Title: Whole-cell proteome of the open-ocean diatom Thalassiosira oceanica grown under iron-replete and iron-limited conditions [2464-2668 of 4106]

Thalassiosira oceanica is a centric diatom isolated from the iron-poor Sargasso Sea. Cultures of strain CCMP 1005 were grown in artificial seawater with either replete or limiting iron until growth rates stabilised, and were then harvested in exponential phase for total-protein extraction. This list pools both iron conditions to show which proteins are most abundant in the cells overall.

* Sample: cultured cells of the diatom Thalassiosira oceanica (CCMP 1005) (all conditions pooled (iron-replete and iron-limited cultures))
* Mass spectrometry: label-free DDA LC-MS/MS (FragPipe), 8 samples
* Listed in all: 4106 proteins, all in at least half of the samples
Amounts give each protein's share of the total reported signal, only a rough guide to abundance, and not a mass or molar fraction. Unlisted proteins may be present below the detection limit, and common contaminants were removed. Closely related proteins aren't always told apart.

rank	symbol	name	amount (ppm)	detected in
2464	THAOC_33954	NAD(P)-bd_dom domain-containing protein	14	8/8
2465	THAOC_07080	Choline transporter-like protein	14	8/8
2466	THAOC_31458	Large ribosomal subunit protein mL49	14	8/8
2467	THAOC_03300	HMA domain-containing protein	14	8/8
2468	THAOC_04609	Methyltransferase domain-containing protein	14	8/8
2469	THAOC_14476	FAS1 domain-containing protein	14	7/8
2470	THAOC_04401	Uncharacterized protein	14	8/8
2471	THAOC_13139	Sulfotransferase domain-containing protein	14	8/8
2472	THAOC_10384	Mitochondrial import inner membrane translocase subunit TIM16	14	6/8
2473	THAOC_11644	Transmembrane protein	14	8/8
2474	THAOC_20856	AB hydrolase-1 domain-containing protein	14	8/8
2475	THAOC_26239	50S ribosomal protein L17	14	8/8
2476	THAOC_06607	RRM domain-containing protein	14	7/8
2477	THAOC_19831	SnoaL-like domain-containing protein	14	8/8
2478	THAOC_19309	Uncharacterized protein	14	7/8
2479	THAOC_10189	Peptidyl-prolyl cis-trans isomerase	14	8/8
2480	THAOC_33635	Uncharacterized protein	14	7/8
2481	THAOC_25789	Gfo/Idh/MocA-like oxidoreductase N-terminal domain-containing protein	14	8/8
2482	THAOC_35749	RRM domain-containing protein	14	8/8
2483	THAOC_22340	Protein kinase domain-containing protein	14	7/8
2484	THAOC_07982	CBS domain-containing protein	14	7/8
2485	THAOC_02504	Bromo domain-containing protein	14	7/8
2486	THAOC_07112	Uncharacterized protein	14	7/8
2487	THAOC_05268	Aminotransferase class I/classII domain-containing protein	14	8/8
2488	THAOC_31044	SLC26A/SulP transporter domain-containing protein	14	8/8
2489	THAOC_12794	50S ribosomal protein L4	14	6/8
2490	THAOC_33758	Pentapeptide repeat-containing protein	14	8/8
2491	THAOC_11279	Adaptor protein ClpS core domain-containing protein	14	8/8
2492	THAOC_08341	TPR_REGION domain-containing protein	14	7/8
2493	THAOC_10996	Uncharacterized protein	14	8/8
2494	THAOC_16878	RCC1-like domain-containing protein	14	8/8
2495	THAOC_03592	Sulfatase-modifying factor enzyme domain-containing protein	14	7/8
2496	THAOC_06524	VWFA domain-containing protein	14	8/8
2497	THAOC_29221	Uncharacterized protein	14	8/8
2498	THAOC_02472	Sugar phosphate transporter domain-containing protein	14	7/8
2499	THAOC_18420	SD-repeat containing protein B domain-containing protein	14	7/8
2500	THAOC_18781	GST_C domain-containing protein	14	7/8
2501	THAOC_36293	Uncharacterized protein	14	8/8
2502	THAOC_15323	TPT domain-containing protein	14	8/8
2503	THAOC_09977	HU family DNA-binding protein	14	7/8
2504	THAOC_06287	LETM1 domain-containing protein	14	7/8
2505	THAOC_37834	5'-nucleotidase	13	8/8
2506	THAOC_08835	Phosphodiesterase	13	8/8
2507	THAOC_04725	Myosin motor domain-containing protein	13	4/8
2508	THAOC_20836	NADP-dependent oxidoreductase domain-containing protein	13	8/8
2509	THAOC_28712	Uncharacterized protein	13	8/8
2510	THAOC_14933	Uncharacterized protein	13	8/8
2511	THAOC_12926	CS domain-containing protein	13	8/8
2512	THAOC_25587	NADPH-dependent FMN reductase-like domain-containing protein	13	8/8
2513	THAOC_36300	methionine--tRNA ligase	13	8/8
2514	THAOC_13321	Uncharacterized protein	13	7/8
2515	THAOC_14905	Serine/threonine-protein phosphatase	13	7/8
2516	THAOC_05178	Uncharacterized protein	13	7/8
2517	THAOC_16158	Pyruvate decarboxylase	13	6/8
2518	THAOC_06864	Uncharacterized protein	13	8/8
2519	THAOC_14535	GOLD domain-containing protein	13	8/8
2520	THAOC_14022	Iron-sulfur cluster assembly protein	13	6/8
2521	THAOC_15881	AP complex mu/sigma subunit domain-containing protein	13	8/8
2522	THAOC_23659	DUF493 domain-containing protein	13	7/8
2523	THAOC_12566	ABC transporter domain-containing protein	13	8/8
2524	THAOC_29559	AAA domain-containing protein	13	4/8
2525	THAOC_26968	ABC transmembrane type-1 domain-containing protein	13	8/8
2526	rps17	30S ribosomal protein S17, chloroplastic	13	8/8
2527	THAOC_07431	NAD-dependent epimerase/dehydratase domain-containing protein	13	7/8
2528	THAOC_37719	DUF262 domain-containing protein	13	8/8
2529	THAOC_23657	aminodeoxychorismate synthase	13	8/8
2530	THAOC_01086	CobW C-terminal domain-containing protein	13	7/8
2531	THAOC_02804	4Fe-4S ferredoxin-type domain-containing protein	13	7/8
2532	THAOC_03459	Uncharacterized protein	13	7/8
2533	THAOC_36629	Uncharacterized protein	13	8/8
2534	THAOC_33030	DUF202 domain-containing protein	13	8/8
2535	THAOC_03058	MFS domain-containing protein	13	8/8
2536	THAOC_33421	Cytochrome b5 heme-binding domain-containing protein	13	8/8
2537	THAOC_32970	NAD(P)-bd_dom domain-containing protein	13	8/8
2538	THAOC_08665	Cation/H+ exchanger domain-containing protein	13	8/8
2539	THAOC_24458	ShKT domain-containing protein	13	8/8
2540	THAOC_14292	Uncharacterized protein	13	7/8
2541	THAOC_11060	Transaldolase	13	7/8
2542	THAOC_17652	Uncharacterized protein	13	8/8
2543	THAOC_21235	FtsH_ext domain-containing protein	13	8/8
2544	THAOC_27709	RRM domain-containing protein	13	7/8
2545	THAOC_37544	Peptidase S1 domain-containing protein	13	8/8
2546	THAOC_15242	SRP40_C domain-containing protein	13	8/8
2547	THAOC_05861	Uncharacterized protein	13	7/8
2548	THAOC_21024	Nucleotide-diphospho-sugar transferase domain-containing protein	13	5/8
2549	THAOC_08525	SPX domain-containing protein	13	7/8
2550	THAOC_35470	Uncharacterized protein	13	8/8
2551	THAOC_12757	tRNA-binding domain-containing protein	13	8/8
2552	THAOC_31178	DNAJ-containing protein X-domain domain-containing protein	13	8/8
2553	THAOC_15842	Nudix hydrolase domain-containing protein	13	8/8
2554	THAOC_07125	NADP-dependent oxidoreductase domain-containing protein	13	6/8
2555	THAOC_06690	Thioredoxin domain-containing protein	13	8/8
2556	THAOC_00601	CNOT1_CAF1_bind domain-containing protein	13	5/8
2557	THAOC_31252	Uncharacterized protein	13	8/8
2558	THAOC_07027	Uncharacterized protein	13	7/8
2559	THAOC_18594	39S ribosomal protein L41, mitochondrial	13	8/8
2560	THAOC_31157	Histone H2A/H2B/H3 domain-containing protein	13	8/8
2561	THAOC_05118	Uncharacterized protein	13	8/8
2562	THAOC_22724	PPM-type phosphatase domain-containing protein	13	8/8
2563	THAOC_17485	SET domain-containing protein	13	8/8
2564	THAOC_31319	Uncharacterized protein	13	8/8
2565	THAOC_36079	Helicase-associated domain-containing protein	13	7/8
2566	THAOC_33733	Uncharacterized protein	13	8/8
2567	THAOC_12055	Methyltransf_11 domain-containing protein	13	5/8
2568	THAOC_03059	NAD_binding_2 domain-containing protein	13	7/8
2569	THAOC_01108	Lipoyl-binding domain-containing protein	13	8/8
2570	THAOC_29385	Uncharacterized protein	13	8/8
2571	THAOC_18931	Peptidyl-prolyl cis-trans isomerase	13	8/8
2572	THAOC_07600	DAO domain-containing protein	13	8/8
2573	THAOC_25873	Uncharacterized protein	13	8/8
2574	THAOC_06839	SLC12 domain-containing protein	13	8/8
2575	THAOC_19474	BSD domain-containing protein	13	8/8
2576	CTR2	CTR-type copper transporter	13	8/8
2577	THAOC_03478	Uncharacterized protein	13	8/8
2578	THAOC_17351	Protein kinase domain-containing protein	13	8/8
2579	THAOC_26670	PS I subunit IV	13	7/8
2580	THAOC_36272	SET domain-containing protein	13	8/8
2581	THAOC_13735	Aha1_N domain-containing protein	13	8/8
2582	THAOC_10223	Cleavage/polyadenylation specificity factor A subunit C-terminal domain-containing protein	13	8/8
2583	THAOC_29587	Uncharacterized protein	12	8/8
2584	THAOC_03141	Ribosomal protein S6	12	8/8
2585	THAOC_00757	SET domain-containing protein	12	8/8
2586	THAOC_23731	LRRNT_2 domain-containing protein	12	7/8
2587	THAOC_31302	PRP21_like_P domain-containing protein	12	8/8
2588	THAOC_09774	Uncharacterized protein	12	7/8
2589	THAOC_31121	Uncharacterized protein	12	8/8
2590	THAOC_23280	S5 DRBM domain-containing protein	12	8/8
2591	THAOC_04496	SUI1 domain-containing protein	12	8/8
2592	THAOC_06085	Derlin	12	7/8
2593	THAOC_04484	Major facilitator superfamily (MFS) profile domain-containing protein	12	8/8
2594	THAOC_31040	Uncharacterized protein	12	8/8
2595	THAOC_02264	Uncharacterized protein	12	7/8
2596	THAOC_06844	USP domain-containing protein	12	7/8
2597	THAOC_13006	Tim44-like domain-containing protein	12	7/8
2598	THAOC_12178	Glycosyl hydrolase family 32 N-terminal domain-containing protein	12	8/8
2599	THAOC_06370	DUF1995 domain-containing protein	12	7/8
2600	THAOC_13011	LNR domain-containing protein	12	8/8
2601	THAOC_04546	Glutathione synthetase	12	8/8
2602	THAOC_04321	Acetyl-coenzyme A synthetase	12	8/8
2603	THAOC_19595	WPP domain-containing protein	12	7/8
2604	THAOC_17224	ANK_REP_REGION domain-containing protein	12	8/8
2605	THAOC_12927	Mitochondrial glycoprotein domain-containing protein	12	8/8
2606	THAOC_21217	Transcription initiation factor TFIID subunit 12 domain-containing protein	12	8/8
2607	THAOC_12264	4Fe-4S ferredoxin-type domain-containing protein	12	8/8
2608	THAOC_35494	Sugar phosphate transporter domain-containing protein	12	5/8
2609	THAOC_08167	Uncharacterized protein	12	8/8
2610	THAOC_08891	PLD phosphodiesterase domain-containing protein	12	7/8
2611	THAOC_35016	HMG box domain-containing protein	12	8/8
2612	THAOC_26823	Glyco_transf_20 domain-containing protein	12	8/8
2613	THAOC_01109	ABC transporter domain-containing protein	12	6/8
2614	THAOC_29071	Replication protein A subunit	12	7/8
2615	THAOC_11477	Uncharacterized protein	12	7/8
2616	THAOC_14174	Uncharacterized protein	12	7/8
2617	THAOC_33760	Peptidase_M41 domain-containing protein	12	8/8
2618	THAOC_19100	EF-hand domain-containing protein	12	7/8
2619	THAOC_16399	TPR_REGION domain-containing protein	12	7/8
2620	THAOC_22073	ATPase AAA-type core domain-containing protein	12	8/8
2621	THAOC_04314	Uncharacterized protein	12	8/8
2622	THAOC_10705	JmjC domain-containing protein	12	8/8
2623	THAOC_32100	Uncharacterized protein	12	8/8
2624	THAOC_07766	Methyltransf_11 domain-containing protein	12	8/8
2625	THAOC_16598	Uncharacterized protein	12	8/8
2626	THAOC_10995	Trichome birefringence-like C-terminal domain-containing protein	12	7/8
2627	THAOC_37411	S1 motif domain-containing protein	12	7/8
2628	THAOC_05884	Uncharacterized protein	12	8/8
2629	THAOC_15625	Endonuclease/exonuclease/phosphatase domain-containing protein	12	8/8
2630	THAOC_16996	Uncharacterized protein	12	8/8
2631	THAOC_35666	Ribonucleoside-diphosphate reductase	12	7/8
2632	THAOC_13365	Glutaredoxin 2 C-terminal domain-containing protein	12	7/8
2633	THAOC_35953	SKP1 component POZ domain-containing protein	12	7/8
2634	THAOC_31883	Plastid lipid-associated protein/fibrillin conserved domain-containing protein	11	8/8
2635	THAOC_12265	FAS1 domain-containing protein	11	6/8
2636	THAOC_08459	Uncharacterized protein	11	8/8
2637	THAOC_16904	Calmodulin	11	8/8
2638	THAOC_02839	Uncharacterized protein	11	8/8
2639	THAOC_05115	Signal recognition particle receptor subunit beta	11	7/8
2640	THAOC_34708	Uncharacterized protein	11	8/8
2641	THAOC_11165	PQQ_3 domain-containing protein	11	7/8
2642	THAOC_24347	Uncharacterized protein	11	7/8
2643	THAOC_13058	CBS domain-containing protein	11	6/8
2644	THAOC_32075	PSII_Pbs31 domain-containing protein	11	8/8
2645	THAOC_34120	RxLR effector protein	11	8/8
2646	THAOC_16456	Bestrophin homolog	11	8/8
2647	THAOC_15836	Phosphoglycerate mutase-like protein	11	8/8
2648	THAOC_35001	Cleft lip and palate transmembrane protein 1	11	7/8
2649	THAOC_26877	Uncharacterized protein	11	8/8
2650	THAOC_30085	NAD(P)-binding domain-containing protein	11	7/8
2651	THAOC_15619	RanBD1 domain-containing protein	11	8/8
2652	THAOC_10945	GOLD domain-containing protein	11	8/8
2653	THAOC_16635	Uncharacterized protein	11	8/8
2654	THAOC_04240	ABM domain-containing protein	11	4/8
2655	THAOC_00568	Uncharacterized protein	11	6/8
2656	THAOC_31095	SAP domain-containing protein	11	8/8
2657	THAOC_04351	Thioredoxin domain-containing protein	11	8/8
2658	THAOC_08203	Peptidase_M16_C domain-containing protein	11	8/8
2659	THAOC_22130	Kringle domain-containing protein	11	7/8
2660	THAOC_03701	Uncharacterized protein	11	8/8
2661	THAOC_33741	Uncharacterized protein	11	8/8
2662	THAOC_15690	Vesicle-fusing ATPase	11	8/8
2663	THAOC_10352	Senescence domain-containing protein	11	8/8
2664	THAOC_11739	FAD_binding_3 domain-containing protein	11	7/8
2665	THAOC_01422	FAS1 domain-containing protein	11	7/8
2666	THAOC_15749	Arginine biosynthesis bifunctional protein ArgJ, mitochondrial	11	8/8
2667	THAOC_14061	Zinc/iron permease	11	7/8
2668	THAOC_10017	CRAL-TRIO domain-containing protein	11	8/8